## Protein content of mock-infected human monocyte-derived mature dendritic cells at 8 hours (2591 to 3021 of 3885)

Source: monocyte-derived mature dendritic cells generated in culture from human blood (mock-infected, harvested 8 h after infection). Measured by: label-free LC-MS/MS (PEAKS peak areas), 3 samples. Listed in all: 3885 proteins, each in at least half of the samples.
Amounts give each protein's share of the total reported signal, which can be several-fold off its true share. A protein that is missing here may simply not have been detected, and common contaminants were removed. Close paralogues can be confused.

Gene	Protein	Share (ppm)	Found in
UBE2R2	Ubiquitin-conjugating enzyme E2 R2	22	2/3
BCS1L	Mitochondrial chaperone BCS1	22	3/3
HINT3	Adenosine 5'-monophosphoramidase HINT3	21	3/3
FOCAD	Focadhesin	21	2/3
SCRN1	Secernin-1	21	3/3
MRPS34	Small ribosomal subunit protein mS34	21	3/3
GOLM2	Protein GOLM2	21	3/3
EMC3	ER membrane protein complex subunit 3	21	3/3
POLR2C	DNA-directed RNA polymerase II subunit RPB3	21	3/3
JMJD6	Bifunctional arginine demethylase and lysyl-hydroxylase JMJD6	21	3/3
NBEAL2	Neurobeachin-like protein 2	21	3/3
VCPIP1	Deubiquitinating protein VCPIP1	21	3/3
EMC7	Endoplasmic reticulum membrane protein complex subunit 7	21	3/3
OTULIN	Ubiquitin thioesterase otulin	21	3/3
POTEF	POTE ankyrin domain family member F	21	2/3
MRPS18B	Small ribosomal subunit protein mS40	21	3/3
ATAD3A	ATPase family AAA domain-containing protein 3A	21	3/3
BTAF1	TATA-binding protein-associated factor 172	21	3/3
ABHD6	Monoacylglycerol lipase ABHD6	21	3/3
CHUK	Inhibitor of nuclear factor kappa-B kinase subunit alpha	21	3/3
PAK1	Serine/threonine-protein kinase PAK 1	21	3/3
POLR2B	DNA-directed RNA polymerase subunit beta	21	3/3
UBE3A	Ubiquitin-protein ligase E3A	21	3/3
CLPTM1	Putative lipid scramblase CLPTM1	21	3/3
NEMF	Ribosome quality control complex subunit NEMF	21	3/3
BAIAP2	BAR/IMD domain-containing adapter protein 2	21	3/3
PIK3C3	Phosphatidylinositol 3-kinase	21	3/3
GRK3	G protein-coupled receptor kinase 3	21	3/3
PSIP1	PC4 and SFRS1-interacting protein	21	3/3
GPAT3	Glycerol-3-phosphate acyltransferase 3	21	3/3
PPT1	Palmitoyl-protein thioesterase 1	21	3/3
SMARCC1	SWI/SNF complex subunit SMARCC1	21	3/3
LDHAL6A	L-lactate dehydrogenase	21	3/3
PPME1	Protein phosphatase methylesterase 1	21	3/3
CD80	T-lymphocyte activation antigen CD80	21	3/3
CPSF3	Cleavage and polyadenylation specificity factor subunit 3	21	3/3
NUP43	Nucleoporin Nup43	21	3/3
PATL1	Protein PAT1 homolog 1	21	3/3
NUP54	Nucleoporin p54	21	3/3
COQ9	Ubiquinone biosynthesis protein COQ9, mitochondrial	21	3/3
GFUS	GDP-L-fucose synthase	21	3/3
TIMM17B	Mitochondrial import inner membrane translocase subunit Tim17-B	21	3/3
QARS1	Glutamine--tRNA ligase	21	3/3
ORAI1	Calcium release-activated calcium channel protein 1	21	2/3
MAP3K7	Mitogen-activated protein kinase kinase kinase 7	21	3/3
VKORC1L1	Vitamin K epoxide reductase complex subunit 1-like protein 1	21	3/3
MRPL15	Large ribosomal subunit protein uL15m	21	3/3
SNAP29	Synaptosomal-associated protein 29	21	3/3
GNPAT	Dihydroxyacetone phosphate acyltransferase	20	3/3
RABGEF1	Rab5 GDP/GTP exchange factor	20	3/3
XPO5	Exportin-5	20	3/3
SLTM	SAFB-like transcription modulator	20	3/3
PARVB	Beta-parvin	20	3/3
LRRFIP2	Leucine-rich repeat flightless-interacting protein 2	20	3/3
YY1	Transcriptional repressor protein YY1	20	3/3
NUP160	Nuclear pore complex protein Nup160	20	3/3
ADGRB2	Adhesion G protein-coupled receptor B2	20	2/3
NUMB	Protein numb homolog	20	3/3
HIBCH	3-hydroxyisobutyryl-CoA hydrolase, mitochondrial	20	3/3
XXYLT1	Xyloside xylosyltransferase 1	20	3/3
GPAT4	Glycerol-3-phosphate acyltransferase 4	20	3/3
HIKESHI	Protein Hikeshi	20	3/3
HECTD1	E3 ubiquitin-protein ligase HECTD1	20	3/3
CEP170	Centrosomal protein of 170 kDa	20	3/3
SMNDC1	Survival of motor neuron-related-splicing factor 30	20	3/3
OXA1L	Mitochondrial inner membrane protein OXA1L	20	3/3
KDM3B	Lysine-specific demethylase 3B	20	3/3
ACBD5	Acyl-CoA-binding domain-containing protein 5	20	3/3
SFXN1	Sideroflexin-1	20	3/3
FBXO7	F-box only protein 7	20	3/3
INPP5K	Inositol polyphosphate 5-phosphatase K	20	3/3
BCL2L13	Bcl-2-like protein 13	20	3/3
SLC25A40	Mitochondrial glutathione transporter SLC25A40	20	2/3
NUP98	Nuclear pore complex protein Nup98-Nup96	20	3/3
NASP	Nuclear autoantigenic sperm protein	20	3/3
ANTXR2	Anthrax toxin receptor 2	20	2/3
HOMER2	Homer protein homolog 2	20	3/3
MADD	MAP kinase-activating death domain protein	20	3/3
DHRS4	Dehydrogenase/reductase SDR family member 4	20	3/3
DNAH5	Dynein axonemal heavy chain 5	20	3/3
PAIP2	Polyadenylate-binding protein-interacting protein 2	20	2/3
TBC1D1	TBC1 domain family member 1	20	3/3
NFYA	Nuclear transcription factor Y subunit alpha	20	3/3
ABCB7	Iron-sulfur clusters transporter ABCB7, mitochondrial	20	3/3
GBP4	Guanylate-binding protein 4	20	3/3
CCM2	Cerebral cavernous malformations 2 protein	20	3/3
PARP14	Poly(ADP-ribose) polymerase family member 14	20	3/3
CDK11A	Cyclin-dependent kinase 11A	20	3/3
MRPS25	Small ribosomal subunit protein mS25	20	3/3
HDHD2	Haloacid dehalogenase-like hydrolase domain-containing protein 2	20	3/3
RAB2B	Ras-related protein Rab-2B	20	3/3
HSPBP1	Hsp70-binding protein 1	20	3/3
TAPBPL	Tapasin-related protein	20	3/3
MAIP1	m-AAA protease-interacting protein 1, mitochondrial	20	3/3
LIMCH1	LIM and calponin homology domains-containing protein 1	20	3/3
PARP10	Poly [ADP-ribose] polymerase	20	3/3
RTN1	Reticulon-1	20	3/3
NISCH	Nischarin	20	3/3
CTNND1	Catenin delta-1	19	3/3
BIRC6	Dual E2 ubiquitin-conjugating enzyme/E3 ubiquitin-protein ligase BIRC6	19	3/3
HEATR5B	HEAT repeat-containing protein 5B	19	3/3
TRIP12	E3 ubiquitin-protein ligase TRIP12	19	3/3
TNFSF4	Tumor necrosis factor ligand superfamily member 4	19	3/3
STING1	Stimulator of interferon genes protein	19	3/3
TUBGCP2	Gamma-tubulin complex component 2	19	3/3
FN3KRP	Ketosamine-3-kinase	19	3/3
AAGAB	Alpha- and gamma-adaptin-binding protein p34	19	3/3
TXNDC9	Thioredoxin domain-containing protein 9	19	3/3
EBP	3-beta-hydroxysteroid-Delta(8),Delta(7)-isomerase	19	3/3
CNOT2	CCR4-NOT transcription complex subunit 2	19	3/3
PUM1	Pumilio homolog 1	19	2/3
TNPO2	Transportin-2	19	3/3
ISYNA1	Inositol-3-phosphate synthase 1	19	3/3
VPS37A	Vacuolar protein sorting-associated protein 37A	19	3/3
SLC25A12	Electrogenic aspartate/glutamate antiporter SLC25A12, mitochondrial	19	3/3
GRN	Progranulin	19	3/3
GALNT12	Polypeptide N-acetylgalactosaminyltransferase 12	19	3/3
DHX58	ATP-dependent RNA helicase DHX58	19	3/3
NELFE	Negative elongation factor E	19	3/3
C8orf82	UPF0598 protein C8orf82	19	3/3
VPS25	Vacuolar protein-sorting-associated protein 25	19	3/3
PIN4	Peptidyl-prolyl cis-trans isomerase NIMA-interacting 4	19	3/3
CIAO2B	Cytosolic iron-sulfur assembly component 2B	19	3/3
NDUFA12	NADH dehydrogenase [ubiquinone] 1 alpha subcomplex subunit 12	19	3/3
DNAJC2	DnaJ homolog subfamily C member 2	19	3/3
GAR1	H/ACA ribonucleoprotein complex subunit 1	19	2/3
IFT25	Intraflagellar transport protein 25 homolog	19	3/3
ARAF	Serine/threonine-protein kinase A-Raf	19	3/3
MAPRE2	Microtubule-associated protein RP/EB family member 2	19	3/3
ACVRL1	Serine/threonine-protein kinase receptor	19	3/3
TRABD	TraB domain-containing protein	19	3/3
BLOC1S2	Biogenesis of lysosome-related organelles complex 1 subunit 2	19	3/3
IRF9	Interferon regulatory factor 9	19	2/3
ZPR1	Zinc finger protein ZPR1	19	3/3
SARS2	Serine--tRNA ligase mitochondrial	19	3/3
C3	Complement C3	19	3/3
AP1G2	AP-1 complex subunit gamma-like 2	19	3/3
CSTF3	Cleavage stimulation factor subunit 3	19	3/3
GOLGB1	Golgin subfamily B member 1	19	3/3
PPP2R5A	Serine/threonine-protein phosphatase 2A 56 kDa regulatory subunit alpha isoform	19	3/3
COPS7B	COP9 signalosome complex subunit 7b	19	3/3
AP1S1	AP-1 complex subunit sigma-1A	19	3/3
ZRANB2	Zinc finger Ran-binding domain-containing protein 2	19	3/3
METAP2	Methionine aminopeptidase 2	19	3/3
BUD31	Protein BUD31 homolog	19	3/3
CNN3	Calponin-3	19	3/3
PPFIA1	Liprin-alpha-1	19	3/3
LANCL2	LanC-like protein 2	19	3/3
NUDCD2	NudC domain-containing protein 2	19	3/3
GNL1	Guanine nucleotide-binding protein-like 1	19	3/3
ARHGAP31	Rho GTPase-activating protein 31	19	3/3
SH2B3	SH2B adapter protein 3	19	2/3
EMC8	ER membrane protein complex subunit 8	19	3/3
LPGAT1	Acyl-CoA:lysophosphatidylglycerol acyltransferase 1	19	3/3
LIMD1	LIM domain-containing protein 1	18	3/3
MRE11	Double-strand break repair protein MRE11	18	3/3
TRAPPC12	Trafficking protein particle complex subunit 12	18	3/3
UBE2O	(E3-independent) E2 ubiquitin-conjugating enzyme	18	3/3
FEN1	Flap endonuclease 1	18	3/3
CRELD2	Protein disulfide isomerase CRELD2	18	2/3
CALCRL	Calcitonin gene-related peptide type 1 receptor	18	3/3
PRPSAP1	Phosphoribosyl pyrophosphate synthase-associated protein 1	18	3/3
JUNB	Transcription factor JunB	18	3/3
MFAP1	Microfibrillar-associated protein 1	18	3/3
PSMG1	Proteasome assembly chaperone 1	18	3/3
SH3GLB2	Endophilin-B2	18	3/3
PARP1	Poly [ADP-ribose] polymerase 1	18	3/3
ARHGAP26	Rho GTPase-activating protein 26	18	3/3
CPSF1	Cleavage and polyadenylation specificity factor subunit 1	18	3/3
UCHL5	Ubiquitin carboxyl-terminal hydrolase	18	3/3
ROCK2	Rho-associated protein kinase 2	18	3/3
TBC1D23	TBC1 domain family member 23	18	3/3
MYD88	Myeloid differentiation primary response protein MyD88	18	3/3
CRLF2	Cytokine receptor-like factor 2	18	3/3
BIRC3	Baculoviral IAP repeat-containing protein 3	18	3/3
RBM7	RNA binding motif protein 7 isoform CRA_c	18	3/3
PEX11B	Peroxisomal membrane protein 11B	18	3/3
GDE1	Glycerophosphodiester phosphodiesterase 1	18	3/3
MAN1A1	Mannosyl-oligosaccharide 1,2-alpha-mannosidase IA	18	3/3
SLC4A1AP	Kanadaptin	18	3/3
BCAT1	Branched-chain-amino-acid aminotransferase, cytosolic	18	3/3
CIAO2A	Cytosolic iron-sulfur assembly component 2A	18	3/3
CYFIP2	Cytoplasmic FMR1-interacting protein 2	18	2/3
NHLRC2	NHL repeat-containing protein 2	18	3/3
OPTN	Optineurin	18	3/3
JUND	Transcription factor JunD	18	3/3
RBM42	RNA-binding protein 42	18	3/3
GALNS	N-acetylgalactosamine-6-sulfatase	18	3/3
TNS3	Tensin-3	18	3/3
ILKAP	Integrin-linked kinase-associated serine/threonine phosphatase 2C	18	3/3
ITGA4	Integrin alpha-4	18	3/3
FAHD2A	Oxaloacetate tautomerase FAHD2A, mitochondrial	18	3/3
TRMT10C	tRNA methyltransferase 10 homolog C	17	3/3
SMAD2	Mothers against decapentaplegic homolog 2	17	3/3
CNOT3	CCR4-NOT transcription complex subunit 3	17	3/3
DOHH	Deoxyhypusine hydroxylase	17	3/3
PDHX	Pyruvate dehydrogenase protein X component, mitochondrial	17	3/3
CDIPT	CDP-diacylglycerol--inositol 3-phosphatidyltransferase	17	2/3
XPOT	Exportin-T	17	3/3
ELOVL1	Very long chain fatty acid elongase 1	17	3/3
RANBP10	Ran-binding protein 10	17	3/3
VPS53	Vacuolar protein sorting-associated protein 53 homolog	17	3/3
MTMR6	Phosphatidylinositol-3,5-bisphosphate 3-phosphatase MTMR6	17	3/3
RENBP	N-acylglucosamine 2-epimerase	17	3/3
RYBP	RING1 and YY1-binding protein	17	3/3
LRP1	Prolow-density lipoprotein receptor-related protein 1	17	3/3
GSK3B	Glycogen synthase kinase-3 beta	17	3/3
ALDH1A1	Aldehyde dehydrogenase 1A1	17	3/3
ACTG1	Actin, cytoplasmic 2	17	2/3
FES	Tyrosine-protein kinase Fes/Fps	17	3/3
DCP1A	mRNA-decapping enzyme 1A	17	3/3
GABPA	GA-binding protein alpha chain	17	3/3
SH3PXD2A	SH3 and PX domain-containing protein 2A	17	3/3
PIP4P1	Type 1 phosphatidylinositol 4,5-bisphosphate 4-phosphatase	17	3/3
CPSF7	Cleavage and polyadenylation specificity factor subunit 7	17	3/3
SNX17	Sorting nexin-17	17	3/3
RBBP9	Serine hydrolase RBBP9	17	3/3
SQLE	Squalene monooxygenase	17	3/3
TOMM22	Mitochondrial import receptor subunit TOM22 homolog	17	3/3
NAA25	N-alpha-acetyltransferase 25, NatB auxiliary subunit	17	3/3
ABCC1	Multidrug resistance-associated protein 1	17	3/3
DUT	Deoxyuridine 5'-triphosphate nucleotidohydrolase, mitochondrial	17	3/3
ST3GAL1	CMP-N-acetylneuraminate-beta-galactosamide-alpha-2,3-sialyltransferase 1	17	3/3
STOM	Stomatin	17	3/3
ATP11C	Phospholipid-transporting ATPase IG	17	3/3
RBM47	RNA-binding protein 47	17	3/3
ARID1A	AT-rich interactive domain-containing protein 1A	17	3/3
NOP58	Nucleolar protein 58	17	3/3
CORO7	Coronin-7	17	3/3
USP47	Ubiquitin carboxyl-terminal hydrolase 47	17	3/3
PLEKHF2	Pleckstrin homology domain-containing family F member 2	17	3/3
CFP	Properdin	17	3/3
TMEM165	Transmembrane protein 165	17	3/3
WDR48	WD repeat-containing protein 48	17	3/3
DDX19B	ATP-dependent RNA helicase DDX19B	17	3/3
TM6SF1	Transmembrane 6 superfamily member 1	17	3/3
TMCC3	Transmembrane and coiled-coil domain family 3 isoform CRA_c	17	3/3
ZMAT2	Zinc finger matrin-type protein 2	17	3/3
ATP2C1	Calcium-transporting ATPase type 2C member 1	17	3/3
TBCD	Tubulin-specific chaperone D	17	2/3
RBM17	Splicing factor 45	17	3/3
CD74	HLA class II histocompatibility antigen gamma chain	17	3/3
MRPS31	Small ribosomal subunit protein mS31	17	3/3
OSBPL9	Oxysterol-binding protein-related protein 9	17	3/3
MTHFS	5-formyltetrahydrofolate cyclo-ligase	16	3/3
NCS1	Neuronal calcium sensor 1	16	3/3
COG4	Conserved oligomeric Golgi complex subunit 4	16	2/3
YTHDF2	YTH domain-containing family protein 2	16	3/3
MLEC	Malectin	16	3/3
MECP2	Methyl-CpG-binding protein 2	16	3/3
SAFB2	Scaffold attachment factor B2	16	3/3
ZNF326	DBIRD complex subunit ZNF326	16	3/3
MGAT2	Alpha-1,6-mannosyl-glycoprotein 2-beta-N-acetylglucosaminyltransferase	16	3/3
RBM26	RNA-binding protein 26	16	3/3
EXOC1	Exocyst complex component 1	16	3/3
NCOA5	Nuclear receptor coactivator 5	16	3/3
RHOB	Rho-related GTP-binding protein RhoB	16	3/3
FBXO30	F-box only protein 30	16	3/3
PIK3CD	Phosphatidylinositol 4 5-bisphosphate 3-kinase catalytic subunit delta isoform	16	3/3
BIVM-ERCC5	BIVM-ERCC5 readthrough	16	3/3
AGAP3	Arf-GAP with GTPase, ANK repeat and PH domain-containing protein 3	16	3/3
MAP2K3	Dual specificity mitogen-activated protein kinase kinase 3	16	3/3
PGAM5	Serine/threonine-protein phosphatase PGAM5, mitochondrial	16	3/3
TAB2	TGF-beta-activated kinase 1 and MAP3K7-binding protein 2	16	3/3
RAP2A	Ras-related protein Rap-2a	16	3/3
LARP7	La-related protein 7	16	3/3
AAR2	Protein AAR2 homolog	16	3/3
DAP3	Small ribosomal subunit protein mS29	16	3/3
NAV1	Neuron navigator 1	16	3/3
ACSL5	Long-chain-fatty-acid--CoA ligase 5	16	3/3
SRPK2	SRSF protein kinase 2	16	3/3
SLAIN2	SLAIN motif-containing protein 2	16	3/3
COG3	Conserved oligomeric Golgi complex subunit 3	16	3/3
UBXN7	UBX domain-containing protein 7	16	3/3
QRICH1	Transcriptional regulator QRICH1	16	3/3
CNOT9	CCR4-NOT transcription complex subunit 9	16	3/3
ETV3	ETS translocation variant 3	16	3/3
ZC3H15	Zinc finger CCCH domain-containing protein 15	16	3/3
WTAP	Pre-mRNA-splicing regulator WTAP	16	3/3
CGN	Cingulin	16	3/3
MVK	Mevalonate kinase	16	3/3
MVB12A	Multivesicular body subunit 12A	16	3/3
DUSP22	Dual specificity protein phosphatase 22	16	3/3
SMARCA2	SWI/SNF-related matrix-associated actin-dependent regulator of chromatin subfamily A member 2	16	3/3
GCC2	GRIP and coiled-coil domain-containing protein 2	16	3/3
AIF1	Allograft inflammatory factor 1	16	2/3
DOK1	Docking protein 1	16	3/3
C6orf106	Inflammation and lipid regulator with UBA-like and NBR1-like domains	16	3/3
MRPL13	Large ribosomal subunit protein uL13m	16	3/3
SYNRG	Synergin gamma	16	3/3
ITPR1	Inositol 1,4,5-trisphosphate-gated calcium channel ITPR1	16	3/3
FLOT1	Flotillin-1	16	3/3
ATP6V0A2	V-type proton ATPase 116 kDa subunit a 2	16	3/3
KDM1A	Lysine-specific histone demethylase 1A	16	3/3
NUP85	Nuclear pore complex protein Nup85	16	3/3
UVRAG	UV radiation resistance-associated gene protein	16	3/3
UCHL1	Ubiquitin carboxyl-terminal hydrolase isozyme L1	16	3/3
STAT2	Signal transducer and activator of transcription 2	16	3/3
PRPF38A	Pre-mRNA-splicing factor 38A	16	3/3
RAB20	Ras-related protein Rab-20	16	3/3
C18orf8	Regulator of MON1-CCZ1	16	3/3
OTUD4	OTU domain-containing protein 4	16	3/3
GSK3A	Glycogen synthase kinase-3 alpha	15	3/3
PGGT1B	Geranylgeranyl transferase type-1 subunit beta	15	3/3
TRAF2	TNF receptor-associated factor 2	15	3/3
PRP4K	Serine/threonine-protein kinase PRP4 homolog	15	3/3
RABEP2	Rab GTPase-binding effector protein 2	15	3/3
ADAR	Double-stranded RNA-specific adenosine deaminase	15	2/3
SULT1A3	Sulfotransferase 1A3	15	2/3
CD200R1	Cell surface glycoprotein CD200 receptor 1	15	3/3
LIMD2	LIM domain-containing protein 2	15	3/3
CHST7	Carbohydrate sulfotransferase 7	15	2/3
MARK2	Non-specific serine/threonine protein kinase	15	3/3
ZFPL1	Zinc finger protein-like 1	15	3/3
CDKN1A	Cyclin-dependent kinase inhibitor 1	15	3/3
SMARCC2	SWI/SNF complex subunit SMARCC2	15	3/3
ATP4A	Potassium-transporting ATPase alpha chain 1	15	2/3
MRPS9	Small ribosomal subunit protein uS9m	15	3/3
GLB1	Beta-galactosidase	15	2/3
TMUB1	Transmembrane and ubiquitin-like domain-containing protein 1	15	3/3
ZC3H7B	Zinc finger CCCH domain-containing protein 7B	15	3/3
LEMD3	Inner nuclear membrane protein Man1	15	3/3
FCHSD1	F-BAR and double SH3 domains protein 1	15	3/3
FAM98A	Protein FAM98A	15	3/3
ARF3	ADP-ribosylation factor 3	15	2/3
DNAJC10	DnaJ homolog subfamily C member 10	15	3/3
MX2	Interferon-induced GTP-binding protein Mx2	15	3/3
SCARB1	SCARB1 protein	15	3/3
HK1	Hexokinase-1	15	3/3
FAM91A1	Protein FAM91A1	15	3/3
CD2AP	CD2-associated protein	15	3/3
OTULINL	Inactive ubiquitin thioesterase OTULINL	15	3/3
MCRIP1	HCG1818442 isoform CRA_a	15	3/3
RASA1	Ras GTPase-activating protein 1	15	3/3
TBCE	Tubulin-specific chaperone E	15	3/3
UBLCP1	Ubiquitin-like domain-containing CTD phosphatase 1	15	3/3
TMEM41A	Transmembrane protein 41A	15	3/3
KIAA0513	Uncharacterized protein KIAA0513	15	3/3
ATG5	Autophagy protein 5	15	3/3
PDIA5	Protein disulfide-isomerase A5	15	3/3
NUP210	Nuclear pore membrane glycoprotein 210	15	2/3
NELFB	Negative elongation factor B	15	3/3
MRPL23	Large ribosomal subunit protein uL23m	15	3/3
NPC1	NPC intracellular cholesterol transporter 1	15	3/3
UBL4A	Ubiquitin-like protein 4A	15	3/3
ADD3	Gamma-adducin	15	2/3
UBE2H	Ubiquitin-conjugating enzyme E2 H	15	3/3
WDR6	tRNA (34-2'-O)-methyltransferase regulator WDR6	15	3/3
SPAG7	Sperm-associated antigen 7	15	3/3
C6orf47	Uncharacterized protein C6orf47	15	3/3
MRPS22	Small ribosomal subunit protein mS22	15	3/3
PRKAG1	5'-AMP-activated protein kinase subunit gamma-1	15	3/3
MAGED2	Melanoma-associated antigen D2	15	3/3
GADD45GIP1	Large ribosomal subunit protein mL64	15	3/3
TYK2	Tyrosine-protein kinase	15	2/3
BMP2K	BMP-2-inducible protein kinase	15	3/3
MLYCD	Malonyl-CoA decarboxylase, mitochondrial	15	3/3
PPP1R11	E3 ubiquitin-protein ligase PPP1R11	15	3/3
CARS2	Probable cysteine--tRNA ligase, mitochondrial	15	3/3
LRSAM1	E3 ubiquitin-protein ligase LRSAM1	14	3/3
LRRC40	Leucine-rich repeat-containing protein 40	14	3/3
BICD2	Protein bicaudal D homolog 2	14	3/3
ACADSB	Short/branched chain specific acyl-CoA dehydrogenase, mitochondrial	14	3/3
CPSF2	Cleavage and polyadenylation specificity factor subunit 2	14	3/3
STAT4	Signal transducer and activator of transcription 4	14	3/3
LYAR	Cell growth-regulating nucleolar protein	14	3/3
EFL1	Elongation factor-like GTPase 1	14	3/3
ARMH3	Armadillo-like helical domain-containing protein 3	14	3/3
WBP11	WW domain-binding protein 11	14	3/3
AKAP8	A-kinase anchor protein 8	14	3/3
ICOSLG	ICOS ligand	14	3/3
ARPC1A	Actin-related protein 2/3 complex subunit 1A	14	3/3
GRWD1	Glutamate-rich WD repeat-containing protein 1	14	3/3
CLPX	ATP-dependent clpX-like chaperone, mitochondrial	14	2/3
FNDC3A	Fibronectin type-III domain-containing protein 3A	14	3/3
NHP2	H/ACA ribonucleoprotein complex subunit 2	14	3/3
PHKA2	Phosphorylase b kinase regulatory subunit alpha, liver isoform	14	3/3
MCM5	DNA helicase	14	3/3
ATG101	Autophagy-related protein 101	14	3/3
TUBB2B	Tubulin beta-2B chain	14	3/3
SGSH	N-sulphoglucosamine sulphohydrolase	14	3/3
YIPF3	Protein YIPF3	14	3/3
SCYL2	SCY1-like protein 2	14	3/3
DAGLB	Sn1-specific diacylglycerol lipase beta	14	3/3
SAMD9L	Sterile alpha motif domain-containing protein 9-like	14	3/3
UBE4A	Ubiquitin conjugation factor E4 A	14	2/3
TSNAX	Translin-associated protein X	14	3/3
MRPS27	Small ribosomal subunit protein mS27	14	3/3
PUDP	Pseudouridine-5'-phosphatase	14	3/3
GOLGA4	Golgin subfamily A member 4	14	2/3
CHCHD4	Mitochondrial intermembrane space import and assembly protein 40	14	3/3
PITHD1	PITH domain-containing protein 1	14	3/3
RHBDF2	Inactive rhomboid protein 2	14	3/3
CEP135	Centrosomal protein of 135 kDa	14	3/3
WASHC2A	WASH complex subunit 2A	14	3/3
NUP214	Nuclear pore complex protein Nup214	14	3/3
AGL	Glycogen debranching enzyme	14	3/3
CPM	Carboxypeptidase M	14	3/3
PCM1	Pericentriolar material 1 protein	14	3/3
MPZL1	Myelin protein zero-like protein 1	14	3/3
TRRAP	Transformation/transcription domain-associated protein	14	3/3
SCAF4	SR-related and CTD-associated factor 4	14	3/3
NLN	Neurolysin, mitochondrial	14	3/3
FBXL18	F-box/LRR-repeat protein 18	14	3/3
FNDC3B	Fibronectin type III domain-containing protein 3B	14	3/3
AVL9	Late secretory pathway protein AVL9 homolog	14	3/3
NUP153	Nuclear pore complex protein Nup153	14	3/3
SMARCA4	SWI/SNF-related matrix-associated actin-dependent regulator of chromatin subfamily A member 4	14	3/3
ATL1	Atlastin-1	14	3/3
PDPR	Pyruvate dehydrogenase phosphatase regulatory subunit, mitochondrial	13	3/3
PNPT1	Polyribonucleotide nucleotidyltransferase 1, mitochondrial	13	3/3
NUDCD1	NudC domain-containing protein 1	13	3/3
TP53I3	Quinone oxidoreductase PIG3	13	3/3
MICALL1	MICAL-like protein 1	13	3/3
NELFA	Negative elongation factor A	13	3/3
SIN3A	Paired amphipathic helix protein Sin3a	13	3/3
ATP6AP2	Renin receptor	13	3/3
NRBF2	Nuclear receptor-binding factor 2	13	3/3
MRPL38	Large ribosomal subunit protein mL38	13	3/3
MRPL44	Large ribosomal subunit protein mL44	13	3/3
TBC1D22A	TBC1 domain family member 22A	13	3/3
STK39	STE20/SPS1-related proline-alanine-rich protein kinase	13	3/3
COPS7A	COP9 signalosome complex subunit 7a	13	3/3
SMG9	Nonsense-mediated mRNA decay factor SMG9	13	3/3
CTSA	Lysosomal protective protein	13	3/3
CR1	Complement receptor type 1	13	2/3
SHC1	SHC-transforming protein 1	13	3/3
CNOT11	CCR4-NOT transcription complex subunit 11	13	3/3
SPAST	Spastin	13	3/3
TAF10	Transcription initiation factor TFIID subunit 10	13	3/3
RUBCN	Run domain Beclin-1-interacting and cysteine-rich domain-containing protein	13	3/3